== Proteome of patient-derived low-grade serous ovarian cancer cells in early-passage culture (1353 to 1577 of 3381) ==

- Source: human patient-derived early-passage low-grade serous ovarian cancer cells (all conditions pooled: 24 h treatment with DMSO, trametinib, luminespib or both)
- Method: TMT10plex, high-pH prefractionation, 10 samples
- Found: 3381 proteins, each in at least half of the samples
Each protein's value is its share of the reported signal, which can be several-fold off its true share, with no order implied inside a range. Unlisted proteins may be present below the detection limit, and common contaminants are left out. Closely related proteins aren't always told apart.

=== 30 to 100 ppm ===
{"gene_name": "ADSL", "protein_id": "P30566", "protein_name": "Adenylosuccinate lyase"}
{"gene_name": "AFG2A", "protein_id": "Q8NB90", "protein_name": "ATPase family gene 2 protein homolog A"}
{"gene_name": "ALDH16A1", "protein_id": "Q8IZ83", "protein_name": "Aldehyde dehydrogenase family 16 member A1"}
{"gene_name": "ALDH1B1", "protein_id": "P30837", "protein_name": "Aldehyde dehydrogenase X, mitochondrial"}
{"gene_name": "ALDH7A1", "protein_id": "P49419", "protein_name": "Alpha-aminoadipic semialdehyde dehydrogenase"}
{"gene_name": "ANKFY1", "protein_id": "Q9P2R3", "protein_name": "Rabankyrin-5"}
{"gene_name": "AP1G2", "protein_id": "O75843", "protein_name": "AP-1 complex subunit gamma-like 2"}
{"gene_name": "API5", "protein_id": "Q9BZZ5", "protein_name": "Apoptosis inhibitor 5"}
{"gene_name": "APOBEC3B", "protein_id": "Q9UH17", "protein_name": "DNA dC->dU-editing enzyme APOBEC-3B"}
{"gene_name": "ARHGEF18", "protein_id": "Q6ZSZ5", "protein_name": "Rho guanine nucleotide exchange factor 18"}
{"gene_name": "ARIH1", "protein_id": "Q9Y4X5", "protein_name": "E3 ubiquitin-protein ligase ARIH1"}
{"gene_name": "ASS1", "protein_id": "P00966", "protein_name": "Argininosuccinate synthase"}
{"gene_name": "ATAD3A", "protein_id": "Q9NVI7", "protein_name": "ATPase family AAA domain-containing protein 3A"}
{"gene_name": "ATG4B", "protein_id": "Q9Y4P1", "protein_name": "Cysteine protease ATG4B"}
{"gene_name": "ATP6V0D1", "protein_id": "P61421", "protein_name": "V-type proton ATPase subunit d 1"}
{"gene_name": "BTAF1", "protein_id": "O14981", "protein_name": "TATA-binding protein-associated factor 172"}
{"gene_name": "BUD23", "protein_id": "O43709", "protein_name": "18S rRNA (guanine-N(7))-methyltransferase"}
{"gene_name": "CARM1", "protein_id": "Q86X55", "protein_name": "Histone-arginine methyltransferase CARM1"}
{"gene_name": "CCNB1", "protein_id": "P14635", "protein_name": "G2/mitotic-specific cyclin-B1"}
{"gene_name": "CDC27", "protein_id": "P30260", "protein_name": "Cell division cycle protein 27 homolog"}
{"gene_name": "CHAF1A", "protein_id": "Q13111", "protein_name": "Chromatin assembly factor 1 subunit A"}
{"gene_name": "CHAF1B", "protein_id": "Q13112", "protein_name": "Chromatin assembly factor 1 subunit B"}
{"gene_name": "CHD1", "protein_id": "O14646", "protein_name": "Chromodomain-helicase-DNA-binding protein 1"}
{"gene_name": "CHD1L", "protein_id": "Q86WJ1", "protein_name": "Chromodomain-helicase-DNA-binding protein 1-like"}
{"gene_name": "CLIC4", "protein_id": "Q9Y696", "protein_name": "Chloride intracellular channel protein 4"}
{"gene_name": "CLPTM1L", "protein_id": "Q96KA5", "protein_name": "Lipid scramblase CLPTM1L"}
{"gene_name": "CMAS", "protein_id": "Q8NFW8", "protein_name": "N-acylneuraminate cytidylyltransferase"}
{"gene_name": "COG6", "protein_id": "Q9Y2V7", "protein_name": "Conserved oligomeric Golgi complex subunit 6"}
{"gene_name": "CORO7", "protein_id": "P57737", "protein_name": "Coronin-7"}
{"gene_name": "CPOX", "protein_id": "P36551", "protein_name": "Oxygen-dependent coproporphyrinogen-III oxidase, mitochondrial"}
{"gene_name": "CRYBG1", "protein_id": "Q9Y4K1", "protein_name": "Beta/gamma crystallin domain-containing protein 1"}
{"gene_name": "CTBP2", "protein_id": "P56545", "protein_name": "C-terminal-binding protein 2"}
{"gene_name": "CTCF", "protein_id": "P49711", "protein_name": "Transcriptional repressor CTCF"}
{"gene_name": "CWF19L1", "protein_id": "Q69YN2", "protein_name": "CWF19-like protein 1"}
{"gene_name": "DAP3", "protein_id": "P51398", "protein_name": "Small ribosomal subunit protein mS29"}
{"gene_name": "DARS2", "protein_id": "Q6PI48", "protein_name": "Aspartate--tRNA ligase, mitochondrial"}
{"gene_name": "DCAF13", "protein_id": "Q9NV06", "protein_name": "DDB1- and CUL4-associated factor 13"}
{"gene_name": "DDI2", "protein_id": "Q5TDH0", "protein_name": "Protein DDI1 homolog 2"}
{"gene_name": "DDX10", "protein_id": "Q13206", "protein_name": "Probable ATP-dependent RNA helicase DDX10"}
{"gene_name": "DDX42", "protein_id": "Q86XP3", "protein_name": "ATP-dependent RNA helicase DDX42"}
{"gene_name": "DHRS7", "protein_id": "Q9Y394", "protein_name": "Dehydrogenase/reductase SDR family member 7"}
{"gene_name": "DHX38", "protein_id": "Q92620", "protein_name": "Pre-mRNA-splicing factor ATP-dependent RNA helicase PRP16"}
{"gene_name": "DNAJC7", "protein_id": "Q99615", "protein_name": "DnaJ homolog subfamily C member 7"}
{"gene_name": "DNMBP", "protein_id": "Q6XZF7", "protein_name": "Dynamin-binding protein"}
{"gene_name": "DOCK5", "protein_id": "Q9H7D0", "protein_name": "Dedicator of cytokinesis protein 5"}
{"gene_name": "DPP7", "protein_id": "Q9UHL4", "protein_name": "Dipeptidyl peptidase 2"}
{"gene_name": "DUS3L", "protein_id": "Q96G46", "protein_name": "tRNA-dihydrouridine(47) synthase [NAD(P)(+)]-like"}
{"gene_name": "EHHADH", "protein_id": "Q08426", "protein_name": "Peroxisomal bifunctional enzyme"}
{"gene_name": "EIF3G", "protein_id": "O75821", "protein_name": "Eukaryotic translation initiation factor 3 subunit G"}
{"gene_name": "EIPR1", "protein_id": "Q53HC9", "protein_name": "EARP and GARP complex-interacting protein 1"}
{"gene_name": "ELP3", "protein_id": "Q9H9T3", "protein_name": "Elongator complex protein 3"}
{"gene_name": "ENAH", "protein_id": "Q8N8S7", "protein_name": "Protein enabled homolog"}
{"gene_name": "EPS8L2", "protein_id": "Q9H6S3", "protein_name": "Epidermal growth factor receptor kinase substrate 8-like protein 2"}
{"gene_name": "ERLIN1", "protein_id": "O75477", "protein_name": "Erlin-1"}
{"gene_name": "EXOC2", "protein_id": "Q96KP1", "protein_name": "Exocyst complex component 2"}
{"gene_name": "EXOC4", "protein_id": "Q96A65", "protein_name": "Exocyst complex component 4"}
{"gene_name": "EXOSC7", "protein_id": "Q15024", "protein_name": "Exosome complex component RRP42"}
{"gene_name": "FAF1", "protein_id": "Q9UNN5", "protein_name": "FAS-associated factor 1"}
{"gene_name": "FAM83H", "protein_id": "Q6ZRV2", "protein_name": "Protein FAM83H"}
{"gene_name": "FBXO22", "protein_id": "Q8NEZ5", "protein_name": "F-box only protein 22"}
{"gene_name": "FH", "protein_id": "P07954", "protein_name": "Fumarate hydratase, mitochondrial"}
{"gene_name": "FOXRED1", "protein_id": "Q96CU9", "protein_name": "FAD-dependent oxidoreductase domain-containing protein 1"}
{"gene_name": "GAA", "protein_id": "P10253", "protein_name": "Lysosomal alpha-glucosidase"}
{"gene_name": "GPR89B/GPR89A", "protein_id": "P0CG08", "protein_name": "Golgi pH regulator B"}
{"gene_name": "GSK3A", "protein_id": "P49840", "protein_name": "Glycogen synthase kinase-3 alpha"}
{"gene_name": "GSTZ1", "protein_id": "O43708", "protein_name": "Maleylacetoacetate isomerase"}
{"gene_name": "GTF3C3", "protein_id": "Q9Y5Q9", "protein_name": "General transcription factor 3C polypeptide 3"}
{"gene_name": "GTPBP4", "protein_id": "Q9BZE4", "protein_name": "GTP-binding protein 4"}
{"gene_name": "HADH", "protein_id": "Q16836", "protein_name": "Hydroxyacyl-coenzyme A dehydrogenase, mitochondrial"}
{"gene_name": "HDGFL2", "protein_id": "Q7Z4V5", "protein_name": "Hepatoma-derived growth factor-related protein 2"}
{"gene_name": "HEBP1", "protein_id": "Q9NRV9", "protein_name": "Heme-binding protein 1"}
{"gene_name": "HNRNPA0", "protein_id": "Q13151", "protein_name": "Heterogeneous nuclear ribonucleoprotein A0"}
{"gene_name": "HNRNPAB", "protein_id": "Q99729", "protein_name": "Heterogeneous nuclear ribonucleoprotein A/B"}
{"gene_name": "HNRNPD", "protein_id": "Q14103", "protein_name": "Heterogeneous nuclear ribonucleoprotein D0"}
{"gene_name": "HNRNPDL", "protein_id": "O14979", "protein_name": "Heterogeneous nuclear ribonucleoprotein D-like"}
{"gene_name": "HSPG2", "protein_id": "P98160", "protein_name": "Basement membrane-specific heparan sulfate proteoglycan core protein"}
{"gene_name": "HTT", "protein_id": "P42858", "protein_name": "Huntingtin"}
{"gene_name": "IFI16", "protein_id": "Q16666", "protein_name": "Gamma-interferon-inducible protein 16"}
{"gene_name": "INPPL1", "protein_id": "O15357", "protein_name": "Phosphatidylinositol 3,4,5-trisphosphate 5-phosphatase 2"}
{"gene_name": "INTS8", "protein_id": "Q75QN2", "protein_name": "Integrator complex subunit 8"}
{"gene_name": "ITGB1", "protein_id": "P05556", "protein_name": "Integrin beta-1"}
{"gene_name": "JAGN1", "protein_id": "Q8N5M9", "protein_name": "Protein jagunal homolog 1"}
{"gene_name": "KIF13B", "protein_id": "Q9NQT8", "protein_name": "Kinesin-like protein KIF13B"}
{"gene_name": "KRAS/HRAS/NRAS", "protein_id": "P01116", "protein_name": "GTPase KRas"}
{"gene_name": "KTN1", "protein_id": "Q86UP2", "protein_name": "Kinectin"}
{"gene_name": "KYAT3", "protein_id": "Q6YP21", "protein_name": "Kynurenine--oxoglutarate transaminase 3"}
{"gene_name": "LAMC1", "protein_id": "P11047", "protein_name": "Laminin subunit gamma-1"}
{"gene_name": "LIG1", "protein_id": "P18858", "protein_name": "DNA ligase 1"}
{"gene_name": "LIG4", "protein_id": "P49917", "protein_name": "DNA ligase 4"}
{"gene_name": "LMO7", "protein_id": "Q8WWI1", "protein_name": "LIM domain only protein 7"}
{"gene_name": "LSM8", "protein_id": "O95777", "protein_name": "U6 snRNA-associated Sm-like protein LSm8"}
{"gene_name": "LSS", "protein_id": "P48449", "protein_name": "Lanosterol synthase"}
{"gene_name": "MACC1", "protein_id": "Q6ZN28", "protein_name": "Metastasis-associated in colon cancer protein 1"}
{"gene_name": "MAGOH/MAGOHB", "protein_id": "P61326", "protein_name": "Protein mago nashi homolog"}
{"gene_name": "MAN2A1", "protein_id": "Q16706", "protein_name": "Alpha-mannosidase 2"}
{"gene_name": "MAP2K1", "protein_id": "Q02750", "protein_name": "Dual specificity mitogen-activated protein kinase kinase 1"}
{"gene_name": "MAP2K3", "protein_id": "P46734", "protein_name": "Dual specificity mitogen-activated protein kinase kinase 3"}
{"gene_name": "MAP2K4", "protein_id": "P45985", "protein_name": "Dual specificity mitogen-activated protein kinase kinase 4"}
{"gene_name": "MAP4K4", "protein_id": "O95819", "protein_name": "Mitogen-activated protein kinase kinase kinase kinase 4"}
{"gene_name": "MCCC1", "protein_id": "Q96RQ3", "protein_name": "Methylcrotonoyl-CoA carboxylase subunit alpha, mitochondrial"}
{"gene_name": "ME1", "protein_id": "P48163", "protein_name": "NADP-dependent malic enzyme"}
{"gene_name": "MRPL15", "protein_id": "Q9P015", "protein_name": "Large ribosomal subunit protein uL15m"}
{"gene_name": "MRPL38", "protein_id": "Q96DV4", "protein_name": "Large ribosomal subunit protein mL38"}
{"gene_name": "MRPL39", "protein_id": "Q9NYK5", "protein_name": "Large ribosomal subunit protein mL39"}
{"gene_name": "MYL12A/MYL9/MYL12B", "protein_id": "P19105", "protein_name": "Myosin regulatory light chain 12A"}
{"gene_name": "NANS", "protein_id": "Q9NR45", "protein_name": "N-acetylneuraminate-9-phosphate synthase"}
{"gene_name": "NAT1", "protein_id": "P18440", "protein_name": "Arylamine N-acetyltransferase 1"}
{"gene_name": "NBEAL1", "protein_id": "Q6ZS30", "protein_name": "Neurobeachin-like protein 1"}
{"gene_name": "NBEAL2", "protein_id": "Q6ZNJ1", "protein_name": "Neurobeachin-like protein 2"}
{"gene_name": "NEDD4", "protein_id": "P46934", "protein_name": "E3 ubiquitin-protein ligase NEDD4"}
{"gene_name": "NELFE", "protein_id": "P18615", "protein_name": "Negative elongation factor E"}
{"gene_name": "NF2", "protein_id": "P35240", "protein_name": "Merlin"}
{"gene_name": "NOC3L", "protein_id": "Q8WTT2", "protein_name": "Nucleolar complex protein 3 homolog"}
{"gene_name": "NRBP1", "protein_id": "Q9UHY1", "protein_name": "Nuclear receptor-binding protein"}
{"gene_name": "NT5DC1", "protein_id": "Q5TFE4", "protein_name": "5'-nucleotidase domain-containing protein 1"}
{"gene_name": "NUDC", "protein_id": "Q9Y266", "protein_name": "Nuclear migration protein nudC"}
{"gene_name": "NUP37", "protein_id": "Q8NFH4", "protein_name": "Nucleoporin Nup37"}
{"gene_name": "OXCT1", "protein_id": "P55809", "protein_name": "Succinyl-CoA:3-ketoacid coenzyme A transferase 1, mitochondrial"}
{"gene_name": "PADI2", "protein_id": "Q9Y2J8", "protein_name": "Protein-arginine deiminase type-2"}
{"gene_name": "PCYT2", "protein_id": "Q99447", "protein_name": "Ethanolamine-phosphate cytidylyltransferase"}
{"gene_name": "PDE12", "protein_id": "Q6L8Q7", "protein_name": "2',5'-phosphodiesterase 12"}
{"gene_name": "PDIA5", "protein_id": "Q14554", "protein_name": "Protein disulfide-isomerase A5"}
{"gene_name": "PDXK", "protein_id": "O00764", "protein_name": "Pyridoxal kinase"}
{"gene_name": "PFKFB2", "protein_id": "O60825", "protein_name": "6-phosphofructo-2-kinase/fructose-2,6-bisphosphatase 2"}
{"gene_name": "PIGS", "protein_id": "Q96S52", "protein_name": "GPI-anchor transamidase component PIGS"}
{"gene_name": "PIK3C3", "protein_id": "Q8NEB9", "protein_name": "Phosphatidylinositol 3-kinase catalytic subunit type 3"}
{"gene_name": "PIP4K2C", "protein_id": "Q8TBX8", "protein_name": "Phosphatidylinositol 5-phosphate 4-kinase type-2 gamma"}
{"gene_name": "PKP2", "protein_id": "Q99959", "protein_name": "Plakophilin-2"}
{"gene_name": "PLXNB2", "protein_id": "O15031", "protein_name": "Plexin-B2"}
{"gene_name": "PNPLA6", "protein_id": "Q8IY17", "protein_name": "Patatin-like phospholipase domain-containing protein 6"}
{"gene_name": "POLR1B", "protein_id": "Q9H9Y6", "protein_name": "DNA-directed RNA polymerase I subunit RPA2"}
{"gene_name": "POLR2C", "protein_id": "P19387", "protein_name": "DNA-directed RNA polymerase II subunit RPB3"}
{"gene_name": "POLR2H", "protein_id": "P52434", "protein_name": "DNA-directed RNA polymerases I, II, and III subunit RPABC3"}
{"gene_name": "POLRMT", "protein_id": "O00411", "protein_name": "DNA-directed RNA polymerase, mitochondrial"}
{"gene_name": "PPP1CA", "protein_id": "P62136", "protein_name": "Serine/threonine-protein phosphatase PP1-alpha catalytic subunit"}
{"gene_name": "PPP2CA", "protein_id": "P67775", "protein_name": "Serine/threonine-protein phosphatase 2A catalytic subunit alpha isoform"}
{"gene_name": "PPP4R3A", "protein_id": "Q6IN85", "protein_name": "Serine/threonine-protein phosphatase 4 regulatory subunit 3A"}
{"gene_name": "PREPL", "protein_id": "Q4J6C6", "protein_name": "Prolyl endopeptidase-like"}
{"gene_name": "PRKCD", "protein_id": "Q05655", "protein_name": "Protein kinase C delta type"}
{"gene_name": "PRPS1", "protein_id": "P60891", "protein_name": "Ribose-phosphate pyrophosphokinase 1"}
{"gene_name": "PSMD5", "protein_id": "Q16401", "protein_name": "26S proteasome non-ATPase regulatory subunit 5"}
{"gene_name": "PTDSS1", "protein_id": "P48651", "protein_name": "Phosphatidylserine synthase 1"}
{"gene_name": "PTK2", "protein_id": "Q05397", "protein_name": "Focal adhesion kinase 1"}
{"gene_name": "PTPA", "protein_id": "Q15257", "protein_name": "Serine/threonine-protein phosphatase 2A activator"}
{"gene_name": "PTPN6", "protein_id": "P29350", "protein_name": "Tyrosine-protein phosphatase non-receptor type 6"}
{"gene_name": "PWP1", "protein_id": "Q13610", "protein_name": "Periodic tryptophan protein 1 homolog"}
{"gene_name": "QSOX2", "protein_id": "Q6ZRP7", "protein_name": "Sulfhydryl oxidase 2"}
{"gene_name": "RAB32", "protein_id": "Q13637", "protein_name": "Ras-related protein Rab-32"}
{"gene_name": "RABGGTA", "protein_id": "Q92696", "protein_name": "Geranylgeranyl transferase type-2 subunit alpha"}
{"gene_name": "RAD21", "protein_id": "O60216", "protein_name": "Double-strand-break repair protein rad21 homolog"}
{"gene_name": "RALGAPB", "protein_id": "Q86X10", "protein_name": "Ral GTPase-activating protein subunit beta"}
{"gene_name": "RAP1A", "protein_id": "P62834", "protein_name": "Ras-related protein Rap-1A"}
{"gene_name": "RB1CC1", "protein_id": "Q8TDY2", "protein_name": "RB1-inducible coiled-coil protein 1"}
{"gene_name": "RBM47", "protein_id": "A0AV96", "protein_name": "RNA-binding protein 47"}
{"gene_name": "RDH11", "protein_id": "Q8TC12", "protein_name": "Retinol dehydrogenase 11"}
{"gene_name": "RHBDD2", "protein_id": "Q6NTF9", "protein_name": "Rhomboid domain-containing protein 2"}
{"gene_name": "RHOT1", "protein_id": "Q8IXI2", "protein_name": "Mitochondrial Rho GTPase 1"}
{"gene_name": "RIGI", "protein_id": "O95786", "protein_name": "Antiviral innate immune response receptor RIG-I"}
{"gene_name": "RNMT", "protein_id": "O43148", "protein_name": "mRNA cap guanine-N(7) methyltransferase"}
{"gene_name": "RPL7L1", "protein_id": "Q6DKI1", "protein_name": "Ribosomal protein uL30-like"}
{"gene_name": "RPS26/RPS26P11", "protein_id": "P62854", "protein_name": "Small ribosomal subunit protein eS26"}
{"gene_name": "RRAGC", "protein_id": "Q9HB90", "protein_name": "Ras-related GTP-binding protein C"}
{"gene_name": "SACS", "protein_id": "Q9NZJ4", "protein_name": "Sacsin"}
{"gene_name": "SBDS", "protein_id": "Q9Y3A5", "protein_name": "Ribosome maturation protein SBDS"}
{"gene_name": "SBNO1", "protein_id": "A3KN83", "protein_name": "Protein strawberry notch homolog 1"}
{"gene_name": "SCAF8", "protein_id": "Q9UPN6", "protein_name": "SR-related and CTD-associated factor 8"}
{"gene_name": "SCRIB", "protein_id": "Q14160", "protein_name": "Protein scribble homolog"}
{"gene_name": "SEC23A", "protein_id": "Q15436", "protein_name": "Protein transport protein Sec23A"}
{"gene_name": "SET/SETSIP", "protein_id": "Q01105", "protein_name": "Protein SET"}
{"gene_name": "SETD3", "protein_id": "Q86TU7", "protein_name": "Actin-histidine N-methyltransferase"}
{"gene_name": "SLC25A12", "protein_id": "O75746", "protein_name": "Electrogenic aspartate/glutamate antiporter SLC25A12, mitochondrial"}
{"gene_name": "SLC25A22", "protein_id": "Q9H936", "protein_name": "Mitochondrial glutamate carrier 1"}
{"gene_name": "SNRNP40", "protein_id": "Q96DI7", "protein_name": "U5 small nuclear ribonucleoprotein 40 kDa protein"}
{"gene_name": "SNRNP70", "protein_id": "P08621", "protein_name": "U1 small nuclear ribonucleoprotein 70 kDa"}
{"gene_name": "SNRPD3", "protein_id": "P62318", "protein_name": "Small nuclear ribonucleoprotein Sm D3"}
{"gene_name": "SNRPG/SNRPGP15", "protein_id": "P62308", "protein_name": "Small nuclear ribonucleoprotein G"}
{"gene_name": "SNX2", "protein_id": "O60749", "protein_name": "Sorting nexin-2"}
{"gene_name": "SNX6", "protein_id": "Q9UNH7", "protein_name": "Sorting nexin-6"}
{"gene_name": "SRC", "protein_id": "P12931", "protein_name": "Proto-oncogene tyrosine-protein kinase Src"}
{"gene_name": "SRPRA", "protein_id": "P08240", "protein_name": "Signal recognition particle receptor subunit alpha"}
{"gene_name": "STIP1", "protein_id": "P31948", "protein_name": "Stress-induced-phosphoprotein 1"}
{"gene_name": "STXBP3", "protein_id": "O00186", "protein_name": "Syntaxin-binding protein 3"}
{"gene_name": "STXBP5", "protein_id": "Q5T5C0", "protein_name": "Syntaxin-binding protein 5"}
{"gene_name": "SUN1", "protein_id": "O94901", "protein_name": "SUN domain-containing protein 1"}
{"gene_name": "SUPT6H", "protein_id": "Q7KZ85", "protein_name": "Transcription elongation factor SPT6"}
{"gene_name": "SYNE2", "protein_id": "Q8WXH0", "protein_name": "Nesprin-2"}
{"gene_name": "TALDO1", "protein_id": "P37837", "protein_name": "Transaldolase"}
{"gene_name": "TARDBP", "protein_id": "Q13148", "protein_name": "TAR DNA-binding protein 43"}
{"gene_name": "TCAF1", "protein_id": "Q9Y4C2", "protein_name": "TRPM8 channel-associated factor 1"}
{"gene_name": "TMED3", "protein_id": "Q9Y3Q3", "protein_name": "Transmembrane emp24 domain-containing protein 3"}
{"gene_name": "TMEM209", "protein_id": "Q96SK2", "protein_name": "Transmembrane protein 209"}
{"gene_name": "TMEM245", "protein_id": "Q9H330", "protein_name": "Transmembrane protein 245"}
{"gene_name": "TMEM70", "protein_id": "Q9BUB7", "protein_name": "Transmembrane protein 70, mitochondrial"}
{"gene_name": "TRA2A", "protein_id": "Q13595", "protein_name": "Transformer-2 protein homolog alpha"}
{"gene_name": "TRABD", "protein_id": "Q9H4I3", "protein_name": "TraB domain-containing protein"}
{"gene_name": "TRIM16", "protein_id": "O95361", "protein_name": "Tripartite motif-containing protein 16"}
{"gene_name": "TRMT1L", "protein_id": "Q7Z2T5", "protein_name": "tRNA (guanine(27)-N(2))-dimethyltransferase"}
{"gene_name": "TRMT6", "protein_id": "Q9UJA5", "protein_name": "tRNA (adenine(58)-N(1))-methyltransferase non-catalytic subunit TRM6"}
{"gene_name": "TUBB4B", "protein_id": "P68371", "protein_name": "Tubulin beta-4B chain"}
{"gene_name": "TXNL1", "protein_id": "O43396", "protein_name": "Thioredoxin-like protein 1"}
{"gene_name": "UBE2K", "protein_id": "P61086", "protein_name": "Ubiquitin-conjugating enzyme E2 K"}
{"gene_name": "UBE4A", "protein_id": "Q14139", "protein_name": "Ubiquitin conjugation factor E4 A"}
{"gene_name": "UBXN4", "protein_id": "Q92575", "protein_name": "UBX domain-containing protein 4"}
{"gene_name": "UFSP2", "protein_id": "Q9NUQ7", "protein_name": "Ufm1-specific protease 2"}
{"gene_name": "UHRF1", "protein_id": "Q96T88", "protein_name": "E3 ubiquitin-protein ligase UHRF1"}
{"gene_name": "UPF2", "protein_id": "Q9HAU5", "protein_name": "Regulator of nonsense transcripts 2"}
{"gene_name": "USP15", "protein_id": "Q9Y4E8", "protein_name": "Ubiquitin carboxyl-terminal hydrolase 15"}
{"gene_name": "USP8", "protein_id": "P40818", "protein_name": "Ubiquitin carboxyl-terminal hydrolase 8"}
{"gene_name": "VAC14", "protein_id": "Q08AM6", "protein_name": "Protein VAC14 homolog"}
{"gene_name": "VAMP7", "protein_id": "P51809", "protein_name": "Vesicle-associated membrane protein 7"}
{"gene_name": "VPS13C", "protein_id": "Q709C8", "protein_name": "Intermembrane lipid transfer protein VPS13C"}
{"gene_name": "VPS18", "protein_id": "Q9P253", "protein_name": "Vacuolar protein sorting-associated protein 18 homolog"}
{"gene_name": "VPS29", "protein_id": "Q9UBQ0", "protein_name": "Vacuolar protein sorting-associated protein 29"}
{"gene_name": "VPS33A", "protein_id": "Q96AX1", "protein_name": "Vacuolar protein sorting-associated protein 33A"}
{"gene_name": "VPS45", "protein_id": "Q9NRW7", "protein_name": "Vacuolar protein sorting-associated protein 45"}
{"gene_name": "WDR46", "protein_id": "O15213", "protein_name": "WD repeat-containing protein 46"}
{"gene_name": "WDR6", "protein_id": "Q9NNW5", "protein_name": "tRNA (34-2'-O)-methyltransferase regulator WDR6"}
{"gene_name": "WDR77", "protein_id": "Q9BQA1", "protein_name": "Methylosome protein WDR77"}
{"gene_name": "YARS1", "protein_id": "P54577", "protein_name": "Tyrosine--tRNA ligase, cytoplasmic"}
{"gene_name": "YME1L1", "protein_id": "Q96TA2", "protein_name": "ATP-dependent zinc metalloprotease YME1L1"}
{"gene_name": "YTHDF2", "protein_id": "Q9Y5A9", "protein_name": "YTH domain-containing family protein 2"}
{"gene_name": "YWHAH", "protein_id": "Q04917", "protein_name": "14-3-3 protein eta"}
{"gene_name": "YWHAQ", "protein_id": "P27348", "protein_name": "14-3-3 protein theta"}
{"gene_name": "ZC3H18", "protein_id": "Q86VM9", "protein_name": "Zinc finger CCCH domain-containing protein 18"}
{"gene_name": "ZNFX1", "protein_id": "Q9P2E3", "protein_name": "NFX1-type zinc finger-containing protein 1"}